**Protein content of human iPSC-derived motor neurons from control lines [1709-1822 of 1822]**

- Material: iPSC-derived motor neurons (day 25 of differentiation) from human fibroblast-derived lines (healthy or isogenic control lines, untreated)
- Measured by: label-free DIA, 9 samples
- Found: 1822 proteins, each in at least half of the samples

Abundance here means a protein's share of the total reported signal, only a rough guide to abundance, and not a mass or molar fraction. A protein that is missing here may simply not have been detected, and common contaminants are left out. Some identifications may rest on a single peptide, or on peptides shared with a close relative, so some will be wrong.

RAB3GAP1 (Rab3 GTPase-activating protein catalytic subunit) [Q15042]: 8.4 ppm, detected in 5 of 9; SLC35A4 (SLC35A4 upstream open reading frame protein) [L0R6Q1]: 8.4 ppm, detected in 5 of 9; EIF4G3 (Eukaryotic translation initiation factor 4 gamma 3) [O43432]: 8.3 ppm, detected in 5 of 9; FMR1 (Synaptic functional regulator FMR1) [A8MQB8]: 8.3 ppm, detected in 6 of 9; TMED5 (Transmembrane emp24 domain-containing protein 5) [Q9Y3A6]: 8.3 ppm, detected in 5 of 9; MTA1 (Metastasis-associated protein MTA1) [E7ESY4]: 8.3 ppm, detected in 5 of 9; OCIAD2 (OCIA domain-containing protein 2) [Q56VL3]: 8.2 ppm, detected in 6 of 9; UMPS (Uridine 5'-monophosphate synthase) [P11172]: 8.2 ppm, detected in 6 of 9; TSSC4 (U5 small nuclear ribonucleoprotein TSSC4) [Q9Y5U2]: 8.2 ppm, detected in 5 of 9; EIF3M (Eukaryotic translation initiation factor 3 subunit M) [Q7L2H7]: 8.1 ppm, detected in 5 of 9; NAXD (ATP-dependent (S)-NAD(P)H-hydrate dehydratase) [Q8IW45]: 8.1 ppm, detected in 5 of 9; CCS (Copper chaperone for superoxide dismutase) [J3KNF4]: 8.1 ppm, detected in 6 of 9; DCP1A (mRNA-decapping enzyme 1A) [Q9NPI6]: 8.1 ppm, detected in 5 of 9; RAB5A (Ras-related protein Rab-5A) [P20339]: 8.1 ppm, detected in 5 of 9; EXOSC4 (Exosome complex component RRP41) [Q9NPD3]: 7.9 ppm, detected in 6 of 9; CLPP (ATP-dependent Clp protease proteolytic subunit, mitochondrial) [Q16740]: 7.9 ppm, detected in 5 of 9; NELFE (Negative elongation factor E) [P18615]: 7.9 ppm, detected in 5 of 9.
NDUFB1 (NADH dehydrogenase [ubiquinone] 1 beta subcomplex subunit 1) [O75438]: 7.9 ppm, detected in 5 of 9; GULP1 (PTB domain-containing engulfment adapter protein 1) [H0Y6R1]: 7.8 ppm, detected in 5 of 9; GBA (Glucosylceramidase) [A0A0G2JLB3]: 7.8 ppm, detected in 5 of 9; PHF6 (PHD finger protein 6) [A0A0D9SGE8]: 7.8 ppm, detected in 5 of 9; RAD23A (UV excision repair protein RAD23 homolog A) [P54725]: 7.7 ppm, detected in 5 of 9; COPS9 (COP9 signalosome complex subunit 9) [Q8WXC6]: 7.7 ppm, detected in 6 of 9; NT5C2 (Cytosolic purine 5'-nucleotidase) [P49902]: 7.7 ppm, detected in 5 of 9; GCN1 (Stalled ribosome sensor GCN1) [Q92616]: 7.7 ppm, detected in 6 of 9; RBX1 (E3 ubiquitin-protein ligase RBX1) [P62877]: 7.6 ppm, detected in 5 of 9; RNF214 (RING finger protein 214) [Q8ND24]: 7.5 ppm, detected in 5 of 9; HTRA2 (Serine protease HTRA2, mitochondrial) [O43464]: 7.5 ppm, detected in 5 of 9; TOM1L2 (TOM1-like protein 2) [Q6ZVM7]: 7.5 ppm, detected in 5 of 9; MTA2 (Metastasis-associated protein MTA2) [O94776]: 7.4 ppm, detected in 5 of 9; ALDH4A1 (Delta-1-pyrroline-5-carboxylate dehydrogenase, mitochondrial) [P30038]: 7.4 ppm, detected in 5 of 9; COPS6 (COP9 signalosome complex subunit 6) [E7EM64]: 7.4 ppm, detected in 5 of 9; DCUN1D1 (DCN1-like protein) [C9JVE2]: 7.3 ppm, detected in 5 of 9; CD2BP2 (CD2 antigen cytoplasmic tail-binding protein 2) [O95400]: 7.2 ppm, detected in 5 of 9.
SAR1B (Small COPII coat GTPase SAR1B) [Q9Y6B6]: 7.1 ppm, detected in 5 of 9; MAN2B1 (Lysosomal alpha-mannosidase) [O00754]: 7.1 ppm, detected in 5 of 9; NCBP2 (Nuclear cap-binding protein subunit 2) [P52298]: 7.1 ppm, detected in 5 of 9; NPTN (Neuroplastin) [Q9Y639]: 7 ppm, detected in 6 of 9; PPIE (Peptidyl-prolyl cis-trans isomerase E) [Q9UNP9]: 7 ppm, detected in 6 of 9; POLR2A (DNA-directed RNA polymerase II subunit RPB1) [P24928]: 7 ppm, detected in 6 of 9; ALDH3A2 (Aldehyde dehydrogenase family 3 member A2) [P51648]: 7 ppm, detected in 5 of 9; C10orf32 (BORCS7-ASMT readthrough (NMD candidate)) [A0A0B4J1R7]: 6.9 ppm, detected in 6 of 9; PDXK (Pyridoxal kinase) [O00764]: 6.9 ppm, detected in 6 of 9; RHOT1 (Mitochondrial Rho GTPase 1) [Q8IXI2]: 6.8 ppm, detected in 5 of 9; EIF2B2 (Translation initiation factor eIF2B subunit beta) [P49770]: 6.8 ppm, detected in 5 of 9; ZNF638 (Zinc finger protein 638) [Q14966]: 6.7 ppm, detected in 5 of 9; SMAP1 (Stromal membrane-associated protein 1) [Q8IYB5]: 6.7 ppm, detected in 5 of 9; NDUFB4 (NADH dehydrogenase [ubiquinone] 1 beta subcomplex subunit 4) [O95168]: 6.7 ppm, detected in 5 of 9; PSMD5 (26S proteasome non-ATPase regulatory subunit 5) [Q16401]: 6.7 ppm, detected in 5 of 9; YIPF5 (Protein YIPF5) [Q969M3]: 6.6 ppm, detected in 5 of 9; HSPBP1 (Hsp70-binding protein 1) [Q9NZL4]: 6.6 ppm, detected in 6 of 9.
GNL1 (Guanine nucleotide-binding protein-like 1) [P36915]: 6.6 ppm, detected in 5 of 9; NUP214 (Nuclear pore complex protein Nup214) [P35658]: 6.6 ppm, detected in 5 of 9; EPN1 (Epsin-1) [Q9Y6I3]: 6.6 ppm, detected in 6 of 9; HINT3 (Adenosine 5'-monophosphoramidase HINT3) [Q9NQE9]: 6.5 ppm, detected in 5 of 9; WASF1 (Actin-binding protein WASF1) [Q92558]: 6.4 ppm, detected in 6 of 9; LDB1 (LIM domain-binding protein 1) [Q86U70]: 6.4 ppm, detected in 5 of 9; TMOD3 (Tropomodulin-3) [Q9NYL9]: 6.4 ppm, detected in 5 of 9; ABCF1 (ATP-binding cassette sub-family F member 1) [Q8NE71]: 6.4 ppm, detected in 6 of 9; RAB3GAP2 (Rab3 GTPase-activating protein non-catalytic subunit) [Q9H2M9]: 6.4 ppm, detected in 5 of 9; PRKAR1A (cAMP-dependent protein kinase type I-alpha regulatory subunit) [P10644]: 6.4 ppm, detected in 6 of 9; CLNS1A (Methylosome subunit pICln) [E9PMI6]: 6.3 ppm, detected in 5 of 9; MVD (Diphosphomevalonate decarboxylase) [P53602]: 6.3 ppm, detected in 5 of 9; PPM1B (Protein phosphatase 1B) [C9JIR6]: 6.2 ppm, detected in 5 of 9; NUP205 (Nuclear pore complex protein Nup205) [Q92621]: 6.2 ppm, detected in 5 of 9; MYO6 (Unconventional myosin-VI) [A0A0A0MRM8]: 6.2 ppm, detected in 5 of 9; TMX4 (Thioredoxin-related transmembrane protein 4) [Q9H1E5]: 6.2 ppm, detected in 5 of 9; LRRC40 (Leucine-rich repeat-containing protein 40) [Q9H9A6]: 6.1 ppm, detected in 5 of 9.
TRAPPC3 (Trafficking protein particle complex subunit 3) [O43617]: 6.1 ppm, detected in 5 of 9; MLLT4 (Afadin) [A8MQ02]: 6.1 ppm, detected in 6 of 9; BCCIP (BRCA2 and CDKN1A-interacting protein) [Q9P287]: 6 ppm, detected in 5 of 9; NTMT1 (N-terminal Xaa-Pro-Lys N-methyltransferase 1) [Q9BV86]: 6 ppm, detected in 5 of 9; CLPTM1 (Putative lipid scramblase CLPTM1) [O96005]: 5.9 ppm, detected in 5 of 9; PGM2 (Phosphopentomutase) [Q96G03]: 5.8 ppm, detected in 5 of 9; NDUFAF2 (NADH dehydrogenase [ubiquinone] 1 alpha subcomplex assembly factor 2) [Q8N183]: 5.7 ppm, detected in 5 of 9; EIF2B3 (Translation initiation factor eIF2B subunit gamma) [Q9NR50]: 5.7 ppm, detected in 5 of 9; STRN3 (Striatin-3) [Q13033]: 5.6 ppm, detected in 5 of 9; STK39 (STE20/SPS1-related proline-alanine-rich protein kinase) [Q9UEW8]: 5.5 ppm, detected in 5 of 9; LSM1 (U6 snRNA-associated Sm-like protein LSm1) [O15116]: 5.5 ppm, detected in 5 of 9; ATP6AP1 (V-type proton ATPase subunit S1) [Q15904]: 5.5 ppm, detected in 5 of 9; NUBP2 (Cytosolic Fe-S cluster assembly factor NUBP2) [Q9Y5Y2]: 5.5 ppm, detected in 5 of 9; SH3PXD2B (SH3 and PX domain-containing protein 2B) [A1X283]: 5.4 ppm, detected in 5 of 9; NIF3L1 (NIF3-like protein 1) [Q9GZT8]: 5.2 ppm, detected in 5 of 9; GBE1 (1,4-alpha-glucan-branching enzyme) [E9PGM4]: 5.2 ppm, detected in 5 of 9; CAPN1 (Calpain-1 catalytic subunit) [P07384]: 5.1 ppm, detected in 5 of 9.
ACBD3 (Golgi resident protein GCP60) [Q9H3P7]: 4.9 ppm, detected in 5 of 9; MSH6 (DNA mismatch repair protein Msh6) [P52701]: 4.9 ppm, detected in 5 of 9; PICALM (Phosphatidylinositol-binding clathrin assembly protein) [Q13492]: 4.9 ppm, detected in 5 of 9; MRPL49 (Large ribosomal subunit protein mL49) [Q13405]: 4.8 ppm, detected in 5 of 9; PRRC2B (Protein PRRC2B) [Q5JSZ5]: 4.8 ppm, detected in 5 of 9; CHMP1A (Charged multivesicular body protein 1a) [F8VUA2]: 4.6 ppm, detected in 5 of 9; NUP43 (Nucleoporin Nup43) [Q8NFH3]: 4.5 ppm, detected in 5 of 9; STK4 (Serine/threonine-protein kinase 4) [Q13043]: 4.3 ppm, detected in 5 of 9; WDR12 (Ribosome biogenesis protein WDR12) [Q9GZL7]: 4.3 ppm, detected in 5 of 9; NCKAP1 (Nck-associated protein 1) [Q9Y2A7]: 4.3 ppm, detected in 5 of 9; CLIP2 (CAP-Gly domain-containing linker protein 2) [Q9UDT6]: 4.2 ppm, detected in 5 of 9; MINPP1 (Multiple inositol polyphosphate phosphatase 1) [Q9UNW1]: 4 ppm, detected in 5 of 9; RABL6 (Rab-like protein 6) [Q3YEC7]: 4 ppm, detected in 5 of 9; NPC1 (NPC intracellular cholesterol transporter 1) [O15118]: 4 ppm, detected in 5 of 9; AARSD1 (Alanyl-tRNA editing protein Aarsd1) [Q9BTE6]: 3.9 ppm, detected in 5 of 9; NGRN (Neugrin) [Q9NPE2]: 3.9 ppm, detected in 5 of 9; TFCP2 (Alpha-globin transcription factor CP2) [Q12800]: 3.9 ppm, detected in 5 of 9.
SIN3A (Paired amphipathic helix protein Sin3a) [Q96ST3]: 3.9 ppm, detected in 5 of 9; PPP1R10 (Serine/threonine-protein phosphatase 1 regulatory subunit 10) [Q96QC0]: 3.8 ppm, detected in 5 of 9; NT5DC2 (5'-nucleotidase domain-containing protein 2) [Q9H857]: 3.7 ppm, detected in 6 of 9; POLDIP2 (Polymerase delta-interacting protein 2) [Q9Y2S7]: 3.6 ppm, detected in 5 of 9; BPNT2 (Golgi-resident adenosine 3',5'-bisphosphate 3'-phosphatase) [Q9NX62]: 3.5 ppm, detected in 5 of 9; SMARCAD1 (SWI/SNF-related matrix-associated actin-dependent regulator of chromatin subfamily A containing DEAD/H box 1) [Q9H4L7]: 3.2 ppm, detected in 5 of 9; CPSF3 (Cleavage and polyadenylation specificity factor subunit 3) [Q9UKF6]: 3.2 ppm, detected in 5 of 9; RPAP3 (RNA polymerase II-associated protein 3) [Q9H6T3]: 3.2 ppm, detected in 5 of 9; TP53I3 (Quinone oxidoreductase PIG3) [Q53FA7]: 3.2 ppm, detected in 5 of 9; MRPL38 (Large ribosomal subunit protein mL38) [Q96DV4]: 3 ppm, detected in 5 of 9; FAM98A (Family with sequence similarity 98 member A) [E9PH82]: 2.9 ppm, detected in 5 of 9; MRPL53 (Large ribosomal subunit protein mL53) [Q96EL3]: 2.6 ppm, detected in 5 of 9.